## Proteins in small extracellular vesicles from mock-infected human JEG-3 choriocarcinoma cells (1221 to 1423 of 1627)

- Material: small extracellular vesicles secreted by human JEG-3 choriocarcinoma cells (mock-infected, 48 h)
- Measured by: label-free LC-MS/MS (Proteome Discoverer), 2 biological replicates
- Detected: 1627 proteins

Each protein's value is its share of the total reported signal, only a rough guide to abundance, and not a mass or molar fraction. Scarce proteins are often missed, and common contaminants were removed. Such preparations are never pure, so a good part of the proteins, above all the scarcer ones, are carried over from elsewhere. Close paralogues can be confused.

1221. FARSA Phenylalanine--tRNA ligase alpha subunit: 21 ppm
1222. OTUB1 Ubiquitin thioesterase: 21 ppm
1223. CAMSAP2 Calmodulin-regulated spectrin-associated protein 2: 21 ppm, known location: cytoplasm and cytoskeleton
1224. NIT2 Omega-amidase NIT2: 21 ppm, known location: cytoplasm
1225. CD63 Tetraspanin: 21 ppm
1226. ATP5F1A ATP synthase F(1) complex subunit alpha, mitochondrial: 20 ppm, known location: mitochondrion and cell membrane
1227. TWF2 Twinfilin-2: 20 ppm
1228. RPL19 Ribosomal protein L19: 20 ppm
1229. MCTS1 Malignant T-cell-amplified sequence 1: 20 ppm, known location: cytoplasm
1230. G3BP2 Ras GTPase-activating protein-binding protein 2: 20 ppm, known location: cytoplasm and stress granule
1231. KPNA4 Importin subunit alpha-3: 20 ppm, known location: cytoplasm and nucleus
1232. ELOB Elongin-B: 20 ppm, known location: nucleus
1233. NUP54 Nucleoporin p54: 20 ppm, known location: nucleus and nuclear pore complex
1234. DNAJC7 DnaJ homolog subfamily C member 7: 20 ppm
1235. NIT1 Deaminated glutathione amidase: 20 ppm, known location: mitochondrion and cytoplasm
1236. ACTBL2 Beta-actin-like protein 2: 20 ppm, known location: cytoplasm and cytoskeleton
1237. DNMT1 DNA (cytosine-5)-methyltransferase: 20 ppm
1238. LSR Lipolysis-stimulated lipoprotein receptor: 20 ppm, known location: cell membrane and cell junction
1239. RP2 Protein XRP2: 20 ppm, known location: cell membrane and cell projection
1240. CBX1 Chromobox protein homolog 1: 19 ppm
1241. EIF1 Eukaryotic translation initiation factor 1: 19 ppm, known location: cytoplasm
1242. ZCCHC8 Zinc finger CCHC domain-containing protein 8: 19 ppm, known location: nucleus and nucleoplasm
1243. RPL15 Ribosomal protein L15: 19 ppm
1244. CSRP1 Cysteine and glycine-rich protein 1: 19 ppm, known location: nucleus
1245. ATP6V1H V-type proton ATPase subunit H: 19 ppm, known location: cytoplasmic vesicle and clathrin-coated vesicle membrane
1246. ARIH1 E3 ubiquitin-protein ligase ARIH1: 19 ppm, known location: cytoplasm and nucleus
1247. BANF1 Barrier-to-autointegration factor: 19 ppm, known location: nucleus and chromosome
1248. COPS3 COP9 signalosome complex subunit 3: 19 ppm, known location: cytoplasm and nucleus
1249. LSM7 U6 snRNA-associated Sm-like protein LSm7: 19 ppm, known location: nucleus
1250. SMS Spermine synthase: 19 ppm
1251. CAD Multifunctional protein CAD: 19 ppm, known location: cytoplasm and nucleus
1252. FUCA1 Tissue alpha-L-fucosidase: 18 ppm, known location: lysosome
1253. PPWD1 Peptidylprolyl isomerase domain and WD repeat-containing protein 1: 18 ppm, known location: nucleus
1254. CTNNA2 Catenin alpha-2: 18 ppm, known location: cell membrane and cytoplasm
1255. TCEA1 Transcription elongation factor: 18 ppm
1256. SNRPA U1 small nuclear ribonucleoprotein A: 18 ppm, known location: nucleus
1257. RPL8 60S ribosomal protein L8: 18 ppm
1258. SYNJ1 Synaptojanin-1: 18 ppm, known location: cytoplasm and perinuclear region
1259. SMU1 WD40 repeat-containing protein SMU1: 18 ppm, known location: cytoplasm and nucleus
1260. SLC7A5 Large neutral amino acids transporter small subunit 1: 18 ppm, known location: apical cell membrane and cell membrane
1261. LIMK2 LIM domain kinase 2: 18 ppm
1262. ASPSCR1 Tether containing UBX domain for GLUT4: 18 ppm, known location: endomembrane system and endoplasmic reticulum
1263. RANBP2 E3 SUMO-protein ligase RanBP2: 18 ppm, known location: nucleus and nuclear pore complex
1264. MGAT3 Beta-1,4-mannosyl-glycoprotein 4-beta-N-acetylglucosaminyltransferase: 17 ppm, known location: Golgi
1265. CSTB Cystatin-B: 17 ppm
1266. IWS1 Protein IWS1 homolog: 17 ppm, known location: nucleus
1267. TIPRL TIP41-like protein: 17 ppm, known location: cytoplasm
1268. RPL14 Large ribosomal subunit protein eL14: 17 ppm, known location: cytoplasm
1269. DCXR L-xylulose reductase: 17 ppm
1270. PPIL1 Peptidyl-prolyl cis-trans isomerase-like 1: 17 ppm, known location: nucleus
1271. EPHA4 Ephrin type-A receptor 4: 17 ppm, known location: cell membrane and cell projection
1272. SEMA4B Semaphorin-4B: 17 ppm, known location: membrane
1273. SNRNP70 U1 small nuclear ribonucleoprotein 70 kDa: 17 ppm, known location: nucleus and nucleoplasm
1274. HSPBP1 Hsp70-binding protein 1: 17 ppm
1275. KCTD12 BTB/POZ domain-containing protein KCTD12: 16 ppm, known location: presynaptic cell membrane and postsynaptic cell membrane
1276. GGPS1 Geranylgeranyl pyrophosphate synthase: 16 ppm, known location: cytoplasm and perinuclear region
1277. THOC3 THO complex subunit 3: 16 ppm, known location: nucleus
1278. IGBP1 Immunoglobulin-binding protein 1: 16 ppm, known location: cytoplasm
1279. SKP1 Cyclin-A/CDK2-associated protein p19: 16 ppm
1280. ABR Active breakpoint cluster region-related protein: 16 ppm, known location: cell projection and dendritic spine
1281. CHMP5 Charged multivesicular body protein 5: 16 ppm, known location: cytoplasm and cytosol
1282. PPP2R5E Serine/threonine-protein phosphatase 2A 56 kDa regulatory subunit epsilon isoform: 16 ppm, known location: cytoplasm
1283. TRMT112 Multifunctional methyltransferase subunit TRM112-like protein: 16 ppm, known location: nucleus and nucleoplasm
1284. PYGB Glycogen phosphorylase, brain form: 16 ppm
1285. WTAP Pre-mRNA-splicing regulator WTAP: 16 ppm, known location: nucleus and nucleoplasm
1286. PPAT Amidophosphoribosyltransferase: 16 ppm
1287. MKI67 Proliferation marker protein Ki-67: 16 ppm, known location: chromosome and nucleus
1288. ADAM19 Disintegrin and metalloproteinase domain-containing protein 19: 16 ppm
1289. PCDHB2 Protocadherin beta-2: 16 ppm, known location: cell membrane
1290. DCUN1D1 DCN1-like protein 1: 16 ppm, known location: nucleus and cytoplasm
1291. NUP62 Nuclear pore glycoprotein p62: 16 ppm
1292. NCK2 Cytoplasmic protein NCK2: 16 ppm, known location: cytoplasm and endoplasmic reticulum
1293. HDAC2 Histone deacetylase 2: 16 ppm, known location: nucleus and cytoplasm
1294. CLINT1 Clathrin interactor 1: 16 ppm, known location: cytoplasm and perinuclear region
1295. CAST Calpain inhibitor: 16 ppm
1296. FAF1 FAS-associated factor 1: 15 ppm, known location: nucleus
1297. FAH Fumarylacetoacetase: 15 ppm
1298. CYFIP1 Cytoplasmic FMR1-interacting protein 1: 15 ppm, known location: cytoplasm and perinuclear region
1299. GAPDHS Glyceraldehyde-3-phosphate dehydrogenase, testis-specific: 15 ppm, known location: cytoplasm
1300. TJP1 Tight junction protein ZO-1: 15 ppm
1301. CLTA Clathrin light chain A: 15 ppm, known location: cytoplasmic vesicle membrane and membrane
1302. FTO Alpha-ketoglutarate-dependent dioxygenase FTO: 15 ppm
1303. PHPT1 14 kDa phosphohistidine phosphatase: 15 ppm, known location: cytoplasm
1304. DCTPP1 dCTP pyrophosphatase 1: 15 ppm, known location: mitochondrion and nucleus
1305. AP2A2 AP-2 complex subunit alpha-2: 15 ppm, known location: cell membrane and membrane
1306. TSPAN6 Tetraspanin-6: 15 ppm, known location: membrane
1307. PAPSS1 Bifunctional 3'-phosphoadenosine 5'-phosphosulfate synthase 1: 15 ppm
1308. UBE2E2 Ubiquitin-conjugating enzyme E2 E2: 15 ppm
1309. SOD1 Superoxide dismutase [Cu-Zn]: 15 ppm, known location: cytoplasm and nucleus
1310. TIMP1 Metalloproteinase inhibitor 1: 15 ppm, known location: secreted
1311. PBDC1 Protein PBDC1: 14 ppm
1312. CHERP Calcium homeostasis endoplasmic reticulum protein: 14 ppm, known location: cytoplasm and perinuclear region
1313. METRNL Meteorin-like protein: 14 ppm, known location: secreted
1314. UCHL3 Ubiquitin carboxyl-terminal hydrolase isozyme L3: 14 ppm, known location: cytoplasm
1315. RPS19 Small ribosomal subunit protein eS19: 14 ppm, known location: cytoplasm and nucleus
1316. ABCE1 ATP-binding cassette sub-family E member 1: 14 ppm, known location: cytoplasm and mitochondrion
1317. ASS1 Argininosuccinate synthase: 14 ppm, known location: cytoplasm and cytosol
1318. STXBP2 Syntaxin-binding protein 2: 14 ppm
1319. TOMM70 Mitochondrial import receptor subunit TOM70: 14 ppm, known location: mitochondrion
1320. ATP6V1G1 V-type proton ATPase subunit G 1: 14 ppm, known location: apical cell membrane
1321. SEMA4D Semaphorin-4D: 14 ppm, known location: cell membrane
1322. LUC7L3 Luc7-like protein 3: 14 ppm, known location: nucleus
1323. SRP72 Signal recognition particle subunit SRP72: 14 ppm, known location: cytoplasm and endoplasmic reticulum
1324. FNTA Farnesyltransferase, CAAX box, alpha, isoform CRA_c: 14 ppm
1325. PHAX Phosphorylated adapter RNA export protein: 14 ppm, known location: nucleus and nucleoplasm
1326. NCKAP1 Nck-associated protein 1: 13 ppm, known location: cell membrane and cell projection
1327. WASF2 Actin-binding protein WASF2: 13 ppm, known location: cytoplasm and cytoskeleton
1328. ALPP Alkaline phosphatase, placental type: 13 ppm, known location: cell membrane
1329. CHMP4B Charged multivesicular body protein 4b: 13 ppm, known location: cytoplasm and cytosol
1330. CRIP2 Cysteine-rich protein 2: 13 ppm
1331. CAPN2 Calpain-2 catalytic subunit: 13 ppm, known location: cytoplasm and cell membrane
1332. RPL13A Large ribosomal subunit protein uL13: 13 ppm, known location: cytoplasm
1333. INSL4 Early placenta insulin-like peptide: 13 ppm, known location: secreted
1334. AIP AH receptor-interacting protein: 13 ppm
1335. CES1 Liver carboxylesterase 1: 13 ppm, known location: endoplasmic reticulum and cytoplasm
1336. ATP6V1B1 Vacuolar proton pump subunit B: 13 ppm
1337. EEF1A2 Elongation factor 1-alpha 2: 13 ppm, known location: endoplasmic reticulum
1338. OSGEP tRNA N6-adenosine threonylcarbamoyltransferase: 13 ppm, known location: cytoplasm and nucleus
1339. ROBO1 Roundabout homolog 1: 13 ppm
1340. DLGAP4 Disks large-associated protein 4: 13 ppm, known location: membrane
1341. CPNE1 Copine-1: 13 ppm
1342. RABGGTA Geranylgeranyl transferase type-2 subunit alpha: 13 ppm
1343. ILKAP Integrin-linked kinase-associated serine/threonine phosphatase 2C: 13 ppm, known location: cytoplasm
1344. NUP214 Nuclear pore complex protein Nup214: 13 ppm, known location: nucleus and nuclear pore complex
1345. TIMM9 Mitochondrial import inner membrane translocase subunit Tim9: 13 ppm, known location: mitochondrion
1346. UBQLN2 Ubiquilin-2: 13 ppm, known location: cytoplasm and nucleus
1347. GET3 ATPase GET3: 13 ppm, known location: cytoplasm and endoplasmic reticulum
1348. ASF1A Histone chaperone ASF1A: 13 ppm, known location: nucleus and chromosome
1349. NENF Neudesin: 13 ppm, known location: secreted and extracellular space
1350. ARFIP1 Arfaptin-1: 13 ppm, known location: Golgi
1351. LIMA1 LIM domain and actin-binding protein 1: 12 ppm, known location: cytoplasm and cell junction
1352. CDV3 Protein CDV3 homolog: 12 ppm, known location: cytoplasm
1353. ARPC1B Actin-related protein 2/3 complex subunit 1B: 12 ppm, known location: cytoplasm and cytoskeleton
1354. AKAP12 A-kinase anchor protein 12: 12 ppm, known location: cytoplasm and cell cortex
1355. XRN2 5'-3' exoribonuclease 2: 12 ppm, known location: nucleus and nucleolus
1356. ACO1 Cytoplasmic aconitate hydratase: 12 ppm, known location: cytoplasm and cytosol
1357. STAG2 Cohesin subunit SA-2: 12 ppm, known location: nucleus and chromosome
1358. NAXE NAD(P)H-hydrate epimerase: 12 ppm, known location: mitochondrion and secreted
1359. A4GALT Lactosylceramide 4-alpha-galactosyltransferase: 12 ppm, known location: Golgi
1360. XPO7 Exportin-7: 12 ppm
1361. HSPB8 Heat shock protein beta-8: 12 ppm
1362. POLR2D DNA-directed RNA polymerase II subunit RPB4: 12 ppm, known location: nucleus
1363. SLC38A10 Putative sodium-coupled neutral amino acid transporter 10: 12 ppm
1364. ITSN1 Intersectin-1: 12 ppm, known location: endomembrane system and synapse
1365. GMPPA Mannose-1-phosphate guanylyltransferase regulatory subunit alpha: 12 ppm, known location: cytoplasm
1366. GNAS Guanine nucleotide-binding protein G(s) subunit alpha isoforms short: 12 ppm
1367. RPS10 Small ribosomal subunit protein eS10: 12 ppm, known location: cytoplasm and nucleus
1368. IDE Insulin-degrading enzyme: 12 ppm, known location: cytoplasm and cytosol
1369. SFN 14-3-3 protein sigma: 12 ppm, known location: cytoplasm and nucleus
1370. CANT1 Soluble calcium-activated nucleotidase 1: 12 ppm, known location: endoplasmic reticulum and Golgi
1371. LSM6 U6 snRNA-associated Sm-like protein LSm6: 12 ppm, known location: cytoplasm and nucleus
1372. TP53I3 Quinone oxidoreductase PIG3: 11 ppm
1373. TARDBP TAR DNA-binding protein 43: 11 ppm
1374. GOLGA3 Golgin subfamily A member 3: 11 ppm, known location: cytoplasm and Golgi
1375. DTYMK Thymidylate kinase: 11 ppm
1376. SUPT5H Transcription elongation factor SPT5: 11 ppm, known location: nucleus
1377. XPO5 Exportin-5: 11 ppm, known location: nucleus and cytoplasm
1378. TXNL1 Thioredoxin-like protein 1: 11 ppm, known location: cytoplasm and nucleus
1379. LIG1 DNA ligase: 11 ppm
1380. RPN2 Dolichyl-diphosphooligosaccharide--protein glycosyltransferase subunit 2: 11 ppm, known location: endoplasmic reticulum
1381. DYNC1I2 Cytoplasmic dynein 1 intermediate chain 2: 11 ppm, known location: cytoplasm and cytoskeleton
1382. MAPK1 Mitogen-activated protein kinase 1: 11 ppm, known location: cytoplasm and cytoskeleton
1383. DCTD Deoxycytidylate deaminase: 11 ppm
1384. CRYZ Quinone oxidoreductase: 11 ppm
1385. NT5C 5'(3')-deoxyribonucleotidase, cytosolic type: 11 ppm
1386. RPN1 Dolichyl-diphosphooligosaccharide--protein glycosyltransferase subunit 1: 11 ppm, known location: endoplasmic reticulum and melanosome
1387. DDRGK1 DDRGK domain-containing protein 1: 11 ppm, known location: endoplasmic reticulum
1388. GNL1 Guanine nucleotide-binding protein-like 1: 11 ppm
1389. RECQL ATP-dependent DNA helicase Q1: 11 ppm, known location: nucleus
1390. PPP6C Serine/threonine-protein phosphatase 6 catalytic subunit: 10 ppm, known location: mitochondrion and cytoplasm
1391. TKFC Triokinase/FMN cyclase: 10 ppm
1392. SEC24D Protein transport protein Sec24D: 10 ppm, known location: cytoplasmic vesicle and copii-coated vesicle membrane
1393. RPL28 60S ribosomal protein L28: 10 ppm
1394. RAB6A Ras-related protein Rab-6A: 10 ppm, known location: Golgi and cytoplasmic vesicle
1395. SEMA5A Semaphorin-5A: 10 ppm, known location: membrane
1396. KIAA1217 Sickle tail protein homolog: 10 ppm, known location: cytoplasm and cytoskeleton
1397. TRABD2A Metalloprotease TIKI1: 10 ppm
1398. RPL38 Large ribosomal subunit protein eL38: 10 ppm, known location: cytoplasm
1399. CDK1 Cyclin-dependent kinase 1: 10 ppm, known location: nucleus and cytoplasm
1400. CCDC124 Coiled-coil domain-containing protein 124: 9.9 ppm, known location: cytoplasm and cytoskeleton
1401. FUBP3 Far upstream element-binding protein 3: 9.8 ppm, known location: nucleus
1402. CPPED1 Serine/threonine-protein phosphatase CPPED1: 9.8 ppm, known location: cytoplasm
1403. PRKAR2A cAMP-dependent protein kinase type II-alpha regulatory subunit: 9.8 ppm, known location: cytoplasm and cell membrane
1404. PTRHD1 Putative peptidyl-tRNA hydrolase PTRHD1: 9.7 ppm
1405. CBFB Core-binding factor subunit beta: 9.7 ppm
1406. RAB10 Ras-related protein Rab-10: 9.6 ppm, known location: cytoplasmic vesicle membrane and Golgi
1407. ANXA11 Annexin A11: 9.4 ppm, known location: cytoplasm and melanosome
1408. SMARCC1 SWI/SNF complex subunit SMARCC1: 9.4 ppm, known location: nucleus and cytoplasm
1409. WFS1 Wolframin: 9.2 ppm
1410. MAPK9 Mitogen-activated protein kinase 9: 9.2 ppm, known location: cytoplasm and nucleus
1411. GAN Gigaxonin: 9.2 ppm, known location: cytoplasm and cytoskeleton
1412. EXOSC2 Exosome complex component RRP4: 9.2 ppm, known location: cytoplasm and nucleus
1413. RAB1A Ras-related protein Rab-1A: 9.1 ppm, known location: Golgi and endoplasmic reticulum
1414. PFDN1 Prefoldin subunit 1: 9.1 ppm
1415. VDAC2 Outer mitochondrial membrane protein porin 2: 9.1 ppm
1416. GLDC Glycine dehydrogenase (decarboxylating), mitochondrial: 9 ppm, known location: mitochondrion
1417. AP1M1 AP-1 complex subunit mu-1: 8.9 ppm
1418. DYNC1LI2 Cytoplasmic dynein 1 light intermediate chain 2: 8.9 ppm, known location: cytoplasm and cytoskeleton
1419. RPIA Ribose-5-phosphate isomerase: 8.9 ppm
1420. SLC16A1 Monocarboxylate transporter 1: 8.8 ppm, known location: cell membrane and basolateral cell membrane
1421. SEC22B Vesicle-trafficking protein SEC22b: 8.8 ppm, known location: endoplasmic reticulum and Golgi
1422. AGO2 Protein argonaute-2: 8.8 ppm, known location: cytoplasm and p-body
1423. NUP153 Nuclear pore complex protein Nup153: 8.7 ppm, known location: nucleus and nuclear pore complex